Vitis vinifera TCTP domain-containing protein (VIT_14s0060g02270) [D7U9U6]

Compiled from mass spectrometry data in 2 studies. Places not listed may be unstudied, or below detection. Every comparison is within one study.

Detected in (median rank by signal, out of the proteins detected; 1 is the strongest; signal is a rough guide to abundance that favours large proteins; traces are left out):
• berry mesocarp	rank 870 of 1400 (1 study)
• leaf petiole	rank 1600 of 3900 (1 study)
• leaf petiole (Vitis vinifera with Grapevine red blotch virus)	rank 2000 of 4000 (1 study)
• leaf (Vitis vinifera with Grapevine red blotch virus)	rank 2000 of 3000 (1 study)

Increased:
• post-veraison vs pre-veraison — berry mesocarp of Niagara Rosada grapevine — 1.9× (n=3)